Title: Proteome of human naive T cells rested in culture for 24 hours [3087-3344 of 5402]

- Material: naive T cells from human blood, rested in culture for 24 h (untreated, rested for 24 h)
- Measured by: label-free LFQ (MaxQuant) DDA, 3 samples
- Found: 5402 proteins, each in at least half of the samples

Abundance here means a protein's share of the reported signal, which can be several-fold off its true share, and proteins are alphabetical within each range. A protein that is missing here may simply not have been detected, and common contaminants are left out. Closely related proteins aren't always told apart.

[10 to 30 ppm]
- A0A1B0GUL7
- ABCD3 – ATP-binding cassette sub-family D member 3
- ACSL4 – Long-chain-fatty-acid--CoA ligase 4
- AK5 – Adenylate kinase isoenzyme 5
- AKAP9 – A-kinase anchor protein 9
- APBB1 – Amyloid beta precursor protein binding family B member 1
- ARFGEF2 – Brefeldin A-inhibited guanine nucleotide-exchange protein 2
- ARID4A – AT-rich interactive domain-containing protein 4A
- ARL8B – ADP-ribosylation factor-like protein 8B
- ARMC1 – Armadillo repeat-containing protein 1
- ARMC10 – Armadillo repeat-containing protein 10
- ARSA – Arylsulfatase A
- ASAP1 – Arf-GAP with SH3 domain, ANK repeat and PH domain-containing protein 1
- ATE1 – Arginyl-tRNA--protein transferase 1
- ATP6V1C1 – V-type proton ATPase subunit C 1
- BAG1 – BAG family molecular chaperone regulator 1
- BLOC1S2 – Biogenesis of lysosome-related organelles complex 1 subunit 2
- BLOC1S5 – Biogenesis of lysosome-related organelles complex 1 subunit 5
- BORCS6 – BLOC-1-related complex subunit 6
- BPHL – Serine hydrolase BPHL
- BRD1 – Bromodomain-containing protein 1
- BRD8 – Bromodomain-containing protein 8
- BRPF1 – Peregrin
- BUD23 – 18S rRNA (guanine-N(7))-methyltransferase
- CARMIL1 – F-actin-uncapping protein LRRC16A
- CCDC158 – Coiled-coil domain-containing protein 158
- CCDC9 – Coiled-coil domain-containing protein 9
- CD14 – Monocyte differentiation antigen CD14
- CD27 – CD27 antigen
- CD5L – CD5 antigen-like
- CDC23 – Cell division cycle protein 23 homolog
- CEP250 – Centrosome-associated protein CEP250
- CEP57 – Centrosomal protein of 57 kDa
- CFDP1 – Craniofacial development protein 1
- CHID1 – Chitinase domain-containing protein 1
- CHMP5 – Charged multivesicular body protein 5
- CLP1 – Polyribonucleotide 5'-hydroxyl-kinase Clp1
- CNOT6L – CCR4-NOT transcription complex subunit 6-like
- CNOT7 – CCR4-NOT transcription complex subunit 7
- COMMD10 – COMM domain-containing protein 10
- COMMD9 – COMM domain-containing protein 9
- COQ9 – Ubiquinone biosynthesis protein COQ9, mitochondrial
- CSNK1A1 – Casein kinase I isoform alpha
- CTDSPL2 – CTD small phosphatase-like protein 2
- CTSH – Pro-cathepsin H
- CWC22 – Pre-mRNA-splicing factor CWC22 homolog
- CXorf38 – Uncharacterized protein CXorf38
- CYB5A – Cytochrome b5
- CYTH4 – Cytohesin-4
- CYTIP – Cytohesin-interacting protein
- DCUN1D5 – DCN1-like protein 5
- DNAAF10 – Dynein axonemal assembly factor 10
- DNAJB6 – DnaJ homolog subfamily B member 6
- DNAJC2 – DnaJ homolog subfamily C member 2
- DNTTIP1 – Deoxynucleotidyltransferase terminal-interacting protein 1
- EBP – 3-beta-hydroxysteroid-Delta(8),Delta(7)-isomerase
- EIF1AD – Probable RNA-binding protein EIF1AD
- EIF2D – Eukaryotic translation initiation factor 2D
- ELP3 – Elongator complex protein 3
- ERI3 – ERI1 exoribonuclease 3
- F9 – Coagulation factor IX
- FAF1 – FAS-associated factor 1
- FAH – Fumarylacetoacetase
- FAM98A – Protein FAM98A
- FBXO2 – F-box only protein 2
- FBXO3 – F-box only protein 3
- FCF1 – rRNA-processing protein FCF1 homolog
- FCHO1 – F-BAR domain only protein 1
- FDXR – NADPH:adrenodoxin oxidoreductase, mitochondrial
- GCLM – Glutamate--cysteine ligase regulatory subunit
- GGPS1 – Geranylgeranyl pyrophosphate synthase
- GMEB1 – Glucocorticoid modulatory element-binding protein 1
- GNE – Bifunctional UDP-N-acetylglucosamine 2-epimerase/N-acetylmannosamine kinase
- GNPNAT1 – Glucosamine 6-phosphate N-acetyltransferase
- GOLGA2 – Golgin subfamily A member 2
- GON7 – EKC/KEOPS complex subunit GON7
- GTF3C4 – General transcription factor 3C polypeptide 4
- H6PD – GDH/6PGL endoplasmic bifunctional protein
- HAUS3 – HAUS augmin-like complex subunit 3
- HDAC3 – Histone deacetylase 3
- HEXIM1 – Protein HEXIM1
- HOOK1 – Protein Hook homolog 1
- IDI1 – Isopentenyl-diphosphate Delta-isomerase 1
- ILVBL – 2-hydroxyacyl-CoA lyase 2
- INTS10 – Integrator complex subunit 10
- INTS2 – Integrator complex subunit 2
- INTS9 – Integrator complex subunit 9
- ITGB7 – Integrin beta-7
- L2HGDH – L-2-hydroxyglutarate dehydrogenase, mitochondrial
- LBH – Protein LBH
- LDLRAP1 – Low density lipoprotein receptor adapter protein 1
- LENG8 – Leukocyte receptor cluster member 8
- LIG1 – DNA ligase 1
- LIN7C – Protein lin-7 homolog C
- LSG1 – Large subunit GTPase 1 homolog
- LSM1 – U6 snRNA-associated Sm-like protein LSm1
- LSS – Lanosterol synthase
- LUC7L – Putative RNA-binding protein Luc7-like 1
- LXN – Latexin
- LYSMD2 – LysM and putative peptidoglycan-binding domain-containing protein 2
- MAK16 – Protein MAK16 homolog
- MAZ – Myc-associated zinc finger protein
- MCEE – Methylmalonyl-CoA epimerase, mitochondrial
- MCM2 – DNA replication licensing factor MCM2
- MCM6 – DNA replication licensing factor MCM6
- MCRIP1 – Mapk-regulated corepressor-interacting protein 1
- MED1 – Mediator of RNA polymerase II transcription subunit 1
- MED23 – Mediator of RNA polymerase II transcription subunit 23
- MEN1 – Menin
- METTL13 – eEF1A lysine and N-terminal methyltransferase
- METTL14 – N(6)-adenosine-methyltransferase non-catalytic subunit METTL14
- MFN2 – Mitofusin-2
- MICOS10 – MICOS complex subunit MIC10
- MOB2 – MOB kinase activator 2
- MOV10 – Helicase MOV-10
- MPG – DNA-3-methyladenine glycosylase
- MPHOSPH8 – M-phase phosphoprotein 8
- MPP7 – MAGUK p55 subfamily member 7
- MROH1 – Maestro heat-like repeat-containing protein family member 1
- MRPL1 – Large ribosomal subunit protein uL1m
- MRPL22 – Large ribosomal subunit protein uL22m
- MRPL49 – Large ribosomal subunit protein mL49
- MRPS17 – Small ribosomal subunit protein uS17m
- MRPS18B – Small ribosomal subunit protein mS40
- MRPS9 – Small ribosomal subunit protein uS9m
- MTA3 – Metastasis-associated protein MTA3
- MTHFS – 5-formyltetrahydrofolate cyclo-ligase
- MVD – Diphosphomevalonate decarboxylase
- NARS2 – Asparaginyl-tRNA synthetase
- NBN – Nibrin
- NDUFA3 – NADH dehydrogenase [ubiquinone] 1 alpha subcomplex subunit 3
- NELFE – Negative elongation factor E
- NFKBIA – NF-kappa-B inhibitor alpha
- NFYB – Nuclear transcription factor Y subunit beta
- NHSL2 – NHS-like protein 2
- NKRF – NF-kappa-B-repressing factor
- NLRX1 – NLR family member X1
- NME3 – Nucleoside diphosphate kinase 3
- NOP16 – Nucleolar protein 16
- NPC2 – NPC intracellular cholesterol transporter 2
- NRDC – Nardilysin
- NUCB1 – Nucleobindin-1
- NUDT19 – Acyl-coenzyme A diphosphatase NUDT19
- NUDT4/NUDT11/NUDT10 – Diphosphoinositol polyphosphate phosphohydrolase 2
- NUMB – Protein numb homolog
- ORM1 – Alpha-1-acid glycoprotein 1
- PAAF1 – Proteasomal ATPase-associated factor 1
- PARP9 – Protein mono-ADP-ribosyltransferase PARP9
- PCNT – Pericentrin
- PDE6D – Retinal rod rhodopsin-sensitive cGMP 3',5'-cyclic phosphodiesterase subunit delta
- PEX19/DCAF8 – Peroxisomal biogenesis factor 19
- PFDN4 – Prefoldin subunit 4
- PGGT1B – Geranylgeranyl transferase type-1 subunit beta
- PHF2 – Lysine-specific demethylase PHF2
- PLCL1 – Inactive phospholipase C-like protein 1
- PNO1 – RNA-binding protein PNO1
- POGLUT1 – Protein O-glucosyltransferase 1
- POLB – DNA polymerase beta
- POLD1 – DNA polymerase delta catalytic subunit
- POU2F1 – POU domain, class 2, transcription factor 1
- PPBP – Platelet basic protein
- PPIF – Peptidyl-prolyl cis-trans isomerase F, mitochondrial
- PPOX – Protoporphyrinogen oxidase
- PPP1R11 – E3 ubiquitin-protein ligase PPP1R11
- PRDX4 – Peroxiredoxin-4
- PRPF39 – Pre-mRNA-processing factor 39
- PURB – Transcriptional regulator protein Pur-beta
- RAB11A – Ras-related protein Rab-11A
- RAB11FIP1 – Rab11 family-interacting protein 1
- RABEP1 – Rab GTPase-binding effector protein 1
- RALGAPB – Ral GTPase-activating protein subunit beta
- RBBP6 – E3 ubiquitin-protein ligase RBBP6
- RBM34 – RNA-binding protein 34
- RBM38/RBM24 – RNA-binding protein 38
- RBM6 – RNA-binding protein 6
- RER1 – Protein RER1
- RFX1 – MHC class II regulatory factor RFX1
- RIF1 – Telomere-associated protein RIF1
- RNASEH2C – Ribonuclease H2 subunit C
- RNF34 – E3 ubiquitin-protein ligase RNF34
- RNGTT – mRNA-capping enzyme
- RPS6KB1 – Ribosomal protein S6 kinase beta-1
- RRP15 – RRP15-like protein
- RUSF1 – RUS family member 1
- SAA1 – Serum amyloid A-1 protein
- SBNO1 – Protein strawberry notch homolog 1
- SCUBE1 – Signal peptide, CUB and EGF-like domain-containing protein 1
- SDE2 – Splicing regulator SDE2
- SEC61B – Protein transport protein Sec61 subunit beta
- SELPLG – P-selectin glycoprotein ligand 1
- SFSWAP – Splicing factor, suppressor of white-apricot homolog
- SHKBP1 – SH3KBP1-binding protein 1
- SLC25A22 – Mitochondrial glutamate carrier 1
- SLC25A4 – ADP/ATP translocase 1
- SLC35A4 – SLC35A4 upstream open reading frame protein
- SMARCAL1 – SWI/SNF-related matrix-associated actin-dependent regulator of chromatin subfamily A-like protein 1
- SMARCD1 – SWI/SNF-related matrix-associated actin-dependent regulator of chromatin subfamily D member 1
- SMC5 – Structural maintenance of chromosomes protein 5
- SMG6 – Telomerase-binding protein EST1A
- SNIP1 – Smad nuclear-interacting protein 1
- SNRNP27 – U4/U6.U5 small nuclear ribonucleoprotein 27 kDa protein
- SNTB1 – Beta-1-syntrophin
- STAT2 – Signal transducer and activator of transcription 2
- STAT4 – Signal transducer and activator of transcription 4
- STRN3 – Striatin-3
- STUB1 – E3 ubiquitin-protein ligase CHIP
- STX5 – Syntaxin-5
- STXBP5 – Syntaxin-binding protein 5
- SURF6 – Surfeit locus protein 6
- TAB1 – TGF-beta-activated kinase 1 and MAP3K7-binding protein 1
- TAF9 – Transcription initiation factor TFIID subunit 9
- TAMM41 – Phosphatidate cytidylyltransferase, mitochondrial
- TBC1D13 – TBC1 domain family member 13
- TBC1D31 – TBC1 domain family member 31
- TBL1X – F-box-like/WD repeat-containing protein TBL1X
- TCEAL3/TCEAL5/TCEAL6 – Transcription elongation factor A protein-like 3
- THEM6 – Protein THEM6
- THOC7 – THO complex subunit 7
- TLK1 – Serine/threonine-protein kinase tousled-like 1
- TMED4 – Transmembrane emp24 domain-containing protein 4
- TMEM11 – Transmembrane protein 11, mitochondrial
- TMEM41B – Transmembrane protein 41B
- TMEM63A – Mechanosensitive cation channel TMEM63A
- TMLHE – Trimethyllysine dioxygenase, mitochondrial
- TOMM40 – Mitochondrial import receptor subunit TOM40 homolog
- TPMT – Thiopurine S-methyltransferase
- TRIM33 – E3 ubiquitin-protein ligase TRIM33
- TRIM38 – E3 ubiquitin-protein ligase TRIM38
- TRIP4 – Activating signal cointegrator 1
- TSPAN14 – Tetraspanin-14
- TSPO – Translocator protein
- TSSC4 – U5 small nuclear ribonucleoprotein TSSC4
- TTC39C – Tetratricopeptide repeat protein 39C
- TWF1 – Twinfilin-1
- TXNDC9 – Thioredoxin domain-containing protein 9
- UBE2F – NEDD8-conjugating enzyme UBE2F
- UBL5 – Ubiquitin-like protein 5
- UBXN4 – UBX domain-containing protein 4
- USP11 – Ubiquitin carboxyl-terminal hydrolase 11
- USP19 – Ubiquitin carboxyl-terminal hydrolase
- UTP11 – Probable U3 small nucleolar RNA-associated protein 11
- UTP25 – U3 small nucleolar RNA-associated protein 25 homolog
- VPS28 – Vacuolar protein sorting-associated protein 28 homolog
- VPS36 – Vacuolar protein-sorting-associated protein 36
- VPS50 – Syndetin
- WASHC4 – WASH complex subunit 4
- WDR11 – WD repeat-containing protein 11
- WDR48 – WD repeat-containing protein 48
- WDR64 – WD repeat-containing protein 64
- YDJC – Carbohydrate deacetylase
- ZC3H6 – Zinc finger CCCH domain-containing protein 6
- ZMYND11 – Zinc finger MYND domain-containing protein 11
- ZMYND8 – Zinc finger MYND-type containing 8
- ZNF24 – Zinc finger protein 24
- ZNF276 – Zinc finger protein 276
- ZNF512B – Zinc finger protein 512B
- ZNF592 – Zinc finger protein 592
- ZNF787 – Zinc finger protein 787